## Protein content of normal human liver needle biopsies (rows 1–225 of 4745)

Ultrasound-guided needle biopsies were taken from people without liver cancer and with normal liver blood tests. They served as healthy controls in a larger proteogenomic study of hepatocellular carcinoma. The frozen tissue was ground, lysed in urea, digested with LysC and trypsin, and measured by data-independent (SWATH) mass spectrometry.

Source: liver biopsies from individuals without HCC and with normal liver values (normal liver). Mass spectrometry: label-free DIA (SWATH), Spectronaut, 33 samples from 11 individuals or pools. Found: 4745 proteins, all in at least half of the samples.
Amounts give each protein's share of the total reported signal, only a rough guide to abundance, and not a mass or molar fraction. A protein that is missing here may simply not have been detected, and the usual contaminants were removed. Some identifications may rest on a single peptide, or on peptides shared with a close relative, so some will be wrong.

HBB (Hemoglobin subunit beta): 4.4%; GSTA1 (Glutathione S-transferase A1): 3.3%; ADH1C (Alcohol dehydrogenase 1C): 3.1%; HBA1 (Hemoglobin subunit alpha): 2.4%; ALB (Albumin): 2.2%; FABP1 (Fatty acid-binding protein, liver): 1.9%; ACTB (Actin, cytoplasmic 1): 1.3%; H2AC4/H2AC7/H2AC25 (Histone H2A type 1-B/E): 1.2%.
ASS1 (Argininosuccinate synthase): 1.1%; HMGCS2 (Hydroxymethylglutaryl-CoA synthase, mitochondrial): 1.1%; H2BC12/H2BC4 (Histone H2B type 1-K): 1.1%; PEBP1 (Phosphatidylethanolamine-binding protein 1): 1.1%; CES1 (Liver carboxylesterase 1): 1.1%; ALDH2 (Aldehyde dehydrogenase, mitochondrial): 1.1%; ADH4 (All-trans-retinol dehydrogenase [NAD(+)] ADH4): 0.95%; H3C15 (Histone H3.2): 0.93%.
ACAA2 (3-ketoacyl-CoA thiolase, mitochondrial): 0.91%; H4C1 (Histone H4): 0.91%; BHMT (Betaine--homocysteine S-methyltransferase 1): 0.69%; SORD (Sorbitol dehydrogenase): 0.64%; EEF1A1 (Elongation factor 1-alpha 1): 0.63%; ACAT1 (Acetyl-CoA acetyltransferase, mitochondrial): 0.57%; DCXR (L-xylulose reductase): 0.56%; CPS1 (Carbamoyl-phosphate synthase [ammonia], mitochondrial): 0.56%.
RPS27A (Ubiquitin-ribosomal protein eS31 fusion protein): 0.49%; HSPE1 (10 kDa heat shock protein, mitochondrial): 0.45%; ATP5F1A (ATP synthase F(1) complex subunit alpha, mitochondrial): 0.42%; CAT (Catalase): 0.41%; ALDH1A2 (Retinal dehydrogenase 2): 0.41%; ADH1B (All-trans-retinol dehydrogenase [NAD(+)] ADH1B): 0.4%; EPHX1 (Epoxide hydrolase 1): 0.4%; GAPDH (Glyceraldehyde-3-phosphate dehydrogenase): 0.37%.
PCK2 (Phosphoenolpyruvate carboxykinase [GTP], mitochondrial): 0.36%; SOD1 (Superoxide dismutase [Cu-Zn]): 0.35%; KRT18 (Keratin, type I cytoskeletal 18): 0.34%; AGXT (Alanine--glyoxylate aminotransferase): 0.33%; PRDX1 (Peroxiredoxin-1): 0.33%; P4HB (Protein disulfide-isomerase): 0.33%; ADH1A (Alcohol dehydrogenase 1A): 0.32%; ECHS1 (Enoyl-CoA hydratase, mitochondrial): 0.32%.
GLUD1 (Glutamate dehydrogenase 1, mitochondrial): 0.3%; DECR1 (2,4-dienoyl-CoA reductase [(3E)-enoyl-CoA-producing], mitochondrial): 0.29%; LDHA (L-lactate dehydrogenase A chain): 0.27%; HSP90B1 (Endoplasmin): 0.27%; KNTC1 (Kinetochore-associated protein 1): 0.27%; FTCD (Formimidoyltransferase-cyclodeaminase): 0.26%; ATP5F1B (ATP synthase F(1) complex subunit beta, mitochondrial): 0.26%; CPA3 (Mast cell carboxypeptidase A): 0.26%.
GSTA2 (Glutathione S-transferase A2): 0.25%; IDH1 (Isocitrate dehydrogenase [NADP] cytoplasmic): 0.24%; ARG1 (Arginase-1): 0.24%; KRT8 (Keratin, type II cytoskeletal 8): 0.24%; DDT (D-dopachrome decarboxylase): 0.23%; RIDA (2-iminobutanoate/2-iminopropanoate deaminase): 0.23%; CDYL (Chromodomain Y-like protein): 0.23%; HSPA6 (Heat shock 70 kDa protein 6): 0.22%.
UGP2 (UTP--glucose-1-phosphate uridylyltransferase): 0.22%; MTHFD1 (C-1-tetrahydrofolate synthase, cytoplasmic): 0.22%; CTSD (Cathepsin D): 0.22%; ALDH9A1 (4-trimethylaminobutyraldehyde dehydrogenase): 0.22%; ENO1 (Alpha-enolase): 0.21%; PLD4 (5'-3' exonuclease PLD4): 0.21%, detected in 27 of 33; ACTG1 (Actin, cytoplasmic 2): 0.21%; SHMT1 (Serine hydroxymethyltransferase, cytosolic): 0.2%.
ALDH4A1 (Delta-1-pyrroline-5-carboxylate dehydrogenase, mitochondrial): 0.2%; HMGCS1 (Hydroxymethylglutaryl-CoA synthase, cytoplasmic): 0.2%; CYB5A (Cytochrome b5): 0.2%; H1-4 (Histone H1.4): 0.2%; KRT7 (Keratin, type II cytoskeletal 7): 0.2%; HPD (4-hydroxyphenylpyruvate dioxygenase): 0.2%; HSPD1 (60 kDa heat shock protein, mitochondrial): 0.19%; SLC25A5 (ADP/ATP translocase 2): 0.19%.
ETFB (Electron transfer flavoprotein subunit beta): 0.19%; SPTA1 (Spectrin alpha chain, erythrocytic 1): 0.19%; AKR1C1 (Aldo-keto reductase family 1 member C1): 0.19%; IDH2 (Isocitrate dehydrogenase [NADP], mitochondrial): 0.19%; EIF4ENIF1 (Eukaryotic translation initiation factor 4E transporter): 0.18%; P0DOX5 (Immunoglobulin gamma-1 heavy chain): 0.18%; MT1E (Metallothionein-1E): 0.18%; BAZ1A (Bromodomain adjacent to zinc finger domain protein 1A): 0.18%, detected in 27 of 33.
PGK1 (Phosphoglycerate kinase 1): 0.18%; IGLC2/IGLC3 (Immunoglobulin lambda constant 2): 0.18%; FAH (Fumarylacetoacetase): 0.17%; RDH16 (Retinol dehydrogenase 16): 0.17%; PRDX6 (Peroxiredoxin-6): 0.17%; GOT2 (Aspartate aminotransferase, mitochondrial): 0.17%; ACAA1 (3-ketoacyl-CoA thiolase, peroxisomal): 0.16%; FBP1 (Fructose-1,6-bisphosphatase 1): 0.16%.
ECH1 (Delta(3,5)-Delta(2,4)-dienoyl-CoA isomerase, mitochondrial): 0.16%; PRDX3 (Thioredoxin-dependent peroxide reductase, mitochondrial): 0.16%; DYNC2H1 (Cytoplasmic dynein 2 heavy chain 1): 0.16%; ALDH6A1 (Methylmalonate-semialdehyde/malonate-semialdehyde dehydrogenase [acylating], mitochondrial): 0.16%; CALR (Calreticulin): 0.16%; GRHPR (Glyoxylate reductase/hydroxypyruvate reductase): 0.16%; GSTO1 (Glutathione S-transferase omega-1): 0.16%; MT1H (Metallothionein-1H): 0.15%.
HADHB (Trifunctional enzyme subunit beta, mitochondrial): 0.15%; CALM1/CALM2/CALM3 (Calmodulin-1): 0.14%; SFN (14-3-3 protein sigma): 0.14%; CBR1 (Carbonyl reductase [NADPH] 1): 0.14%; GPD1 (Glycerol-3-phosphate dehydrogenase [NAD(+)], cytoplasmic): 0.13%; TKFC (Triokinase/FMN cyclase): 0.13%; ALDH1A1 (Aldehyde dehydrogenase 1A1): 0.13%; COX5B (Cytochrome c oxidase subunit 5B, mitochondrial): 0.13%.
HSD17B4 (Peroxisomal multifunctional enzyme type 2): 0.13%; HADHA (Trifunctional enzyme subunit alpha, mitochondrial): 0.13%; ALDOB (Fructose-bisphosphate aldolase B): 0.13%; ACADSB (Short/branched chain specific acyl-CoA dehydrogenase, mitochondrial): 0.13%; MAOA (Amine oxidase [flavin-containing] A): 0.13%; ALDH1L1 (Cytosolic 10-formyltetrahydrofolate dehydrogenase): 0.13%; PPIB (Peptidyl-prolyl cis-trans isomerase B): 0.13%; IFIT3 (Interferon-induced protein with tetratricopeptide repeats 3): 0.12%.
HADH (Hydroxyacyl-coenzyme A dehydrogenase, mitochondrial): 0.12%; HSP90AB1 (Heat shock protein HSP 90-beta): 0.12%; PRDX2 (Peroxiredoxin-2): 0.12%; TUBB4B (Tubulin beta-4B chain): 0.12%; FBP2 (Fructose-1,6-bisphosphatase isozyme 2): 0.12%; TPI1 (Triosephosphate isomerase): 0.11%; MPST (3-mercaptopyruvate sulfurtransferase): 0.11%; RNASEH2C (Ribonuclease H2 subunit C): 0.11%, detected in 28 of 33.
CYP2C9 (Cytochrome P450 2C9): 0.11%; PPIA (Peptidyl-prolyl cis-trans isomerase A): 0.11%; AKR1A1 (Aldo-keto reductase family 1 member A1): 0.11%; PDIA3 (Protein disulfide-isomerase A3): 0.11%; PGRMC1 (Membrane-associated progesterone receptor component 1): 0.11%; HSPA2 (Heat shock-related 70 kDa protein 2): 0.11%; MDH1 (Malate dehydrogenase, cytoplasmic): 0.11%; MIF (Macrophage migration inhibitory factor): 0.1%.
ALDH1L2 (Mitochondrial 10-formyltetrahydrofolate dehydrogenase): 0.1%, detected in 28 of 33; APOA1 (Apolipoprotein A-I): 0.1%; TMT1A (Thiol S-methyltransferase TMT1A): 0.1%; ANXA6 (Annexin A6): 0.1%; PYGM (Glycogen phosphorylase, muscle form): 0.1%; CRACR2A (EF-hand calcium-binding domain-containing protein 4B): 0.1%, detected in 31 of 33; HNRNPA2B1 (Heterogeneous nuclear ribonucleoproteins A2/B1): 0.099%; KHK (Ketohexokinase): 0.099%.
PARK7 (Parkinson disease protein 7): 0.099%; AKR1D1 (Aldo-keto reductase family 1 member D1): 0.098%; ACY1 (Aminoacylase-1): 0.098%; SULT1A1 (Sulfotransferase 1A1): 0.098%; HNRNPK (Heterogeneous nuclear ribonucleoprotein K): 0.097%; MGST2 (Microsomal glutathione S-transferase 2): 0.097%; CRYZ (Quinone oxidoreductase): 0.097%; CBR3 (Carbonyl reductase [NADPH] 3): 0.097%.
HSPA1A/HSPA1B (Heat shock 70 kDa protein 1A): 0.095%; TUBA1B (Tubulin alpha-1B chain): 0.095%; TMSB10 (Thymosin beta-10): 0.095%; CA2 (Carbonic anhydrase 2): 0.095%; PGM1 (Phosphoglucomutase-1): 0.095%; VIM (Vimentin): 0.094%; SELENBP1 (Methanethiol oxidase): 0.094%; BDH1 (D-beta-hydroxybutyrate dehydrogenase, mitochondrial): 0.093%.
MGST1 (Microsomal glutathione S-transferase 1): 0.09%; GOT1 (Aspartate aminotransferase, cytoplasmic): 0.09%; ABAT (4-aminobutyrate aminotransferase, mitochondrial): 0.089%; WASHC5 (WASH complex subunit 5): 0.088%, detected in 32 of 33; SCP2 (Sterol carrier protein 2): 0.087%; EHHADH (Peroxisomal bifunctional enzyme): 0.086%; DPYS (Dihydropyrimidinase): 0.086%; IPO11 (Importin-11): 0.086%, detected in 27 of 33.
HBD (Hemoglobin subunit delta): 0.086%; CFL1 (Cofilin-1): 0.086%; SDHA (Succinate dehydrogenase [ubiquinone] flavoprotein subunit, mitochondrial): 0.086%; UGT2B7 (UDP-glucuronosyltransferase 2B7): 0.086%; HSPA9 (Stress-70 protein, mitochondrial): 0.085%; PTGR1 (Prostaglandin reductase 1): 0.085%; CHKB (Choline/ethanolamine kinase): 0.085%; CYP3A4 (Cytochrome P450 3A4): 0.084%.
RPL8 (Large ribosomal subunit protein uL2): 0.084%; ACADM (Medium-chain specific acyl-CoA dehydrogenase, mitochondrial): 0.083%; PHB1 (Prohibitin 1): 0.083%; CMBL (Carboxymethylenebutenolidase homolog): 0.083%; KRT19 (Keratin, type I cytoskeletal 19): 0.082%; SOD2 (Superoxide dismutase [Mn], mitochondrial): 0.082%; TF (Serotransferrin): 0.082%; FASN (Fatty acid synthase): 0.082%.
ADH6 (Alcohol dehydrogenase 6): 0.082%; CNDP2 (Cytosolic non-specific dipeptidase): 0.082%; HMGCL (Hydroxymethylglutaryl-CoA lyase, mitochondrial): 0.081%; PTMS (Parathymosin): 0.081%; FH (Fumarate hydratase, mitochondrial): 0.08%; PDIA4 (Protein disulfide-isomerase A4): 0.08%; HAAO (3-hydroxyanthranilate 3,4-dioxygenase): 0.08%; PRDX5 (Peroxiredoxin-5, mitochondrial): 0.079%.
DBI (Acyl-CoA-binding protein): 0.079%; GALK1 (Galactokinase): 0.079%; SLC27A5 (Long-chain fatty acid transport protein 5): 0.079%; ATP5F1C (ATP synthase F(1) complex subunit gamma, mitochondrial): 0.079%; BLVRB (Flavin reductase (NADPH)): 0.078%; ACOT13 (Acyl-coenzyme A thioesterase 13): 0.078%; CA1 (Carbonic anhydrase 1): 0.077%; ENO3 (Beta-enolase): 0.077%.
ACAT2 (Acetyl-CoA acetyltransferase, cytosolic): 0.076%; OTC (Ornithine transcarbamylase, mitochondrial): 0.076%; AK2 (Adenylate kinase 2, mitochondrial): 0.076%; HP (Haptoglobin): 0.075%; ASL (Argininosuccinate lyase): 0.074%; ETFDH (Electron transfer flavoprotein-ubiquinone oxidoreductase, mitochondrial): 0.074%; TST (Thiosulfate sulfurtransferase): 0.073%; IGKC (Immunoglobulin kappa constant): 0.073%.
IGHG2 (Immunoglobulin heavy constant gamma 2): 0.072%; PSAP (Prosaposin): 0.072%; QDPR (Dihydropteridine reductase): 0.072%; LMNA (Prelamin-A/C): 0.072%; ATP5MG (ATP synthase F(0) complex subunit g, mitochondrial): 0.071%; HSPA5 (Endoplasmic reticulum chaperone BiP): 0.071%; SETX (Probable helicase senataxin): 0.07%; PC (Pyruvate carboxylase, mitochondrial): 0.07%.
PKLR (Pyruvate kinase PKLR): 0.07%; CYP2C8 (Cytochrome P450 2C8): 0.069%; GATM (Glycine amidinotransferase, mitochondrial): 0.068%; AOX1 (Aldehyde oxidase): 0.068%; PSME1 (Proteasome activator complex subunit 1): 0.068%; RPL7A (Large ribosomal subunit protein eL8): 0.068%; AK4 (Adenylate kinase 4, mitochondrial): 0.068%; ACADVL (Very long-chain specific acyl-CoA dehydrogenase, mitochondrial): 0.067%.
HSPB1 (Heat shock protein beta-1): 0.067%; MT-CO2 (Cytochrome c oxidase subunit 2): 0.066%; NWD1 (NACHT domain- and WD repeat-containing protein 1): 0.066%; ACSL1 (Long-chain-fatty-acid--CoA ligase 1): 0.066%; CYP4A11 (Cytochrome P450 4A11): 0.066%; BHMT2 (S-methylmethionine--homocysteine S-methyltransferase BHMT2): 0.066%; SHMT2 (Serine hydroxymethyltransferase, mitochondrial): 0.066%; TXN (Thioredoxin): 0.065%.
POTEE (POTE ankyrin domain family member E): 0.065%.

Hepatocyte metabolism dominates the top of the list: alcohol and aldehyde dehydrogenases (ADH1C, ADH4, ADH1B, ALDH2), glutathione S-transferase A1, liver fatty acid-binding protein, the ketogenic enzyme HMGCS2, and the urea cycle enzymes ASS1 and CPS1. Albumin is also prominent. Haemoglobin chains rank near the top because liver is highly vascular and a biopsy core carries blood. The 33 replicates are triplicate measurements of biopsies from 11 individuals, not 33 separate people.